# Chlorocebus sabaeus Aladin seven-bladed propeller domain-containing protein (A0A0D9QZM0)

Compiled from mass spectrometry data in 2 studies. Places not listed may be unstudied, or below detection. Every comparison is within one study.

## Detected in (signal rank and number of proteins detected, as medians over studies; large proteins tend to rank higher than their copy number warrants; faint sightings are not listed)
COS-7 cells	#3200 of 7900 (1 study)
Vero E6 cells (Chlorocebus sabaeus with Severe acute respiratory syndrome coronavirus 2)	#4100 of 6100 (1 study)
Vero E6 cells	#4200 of 6100 (1 study)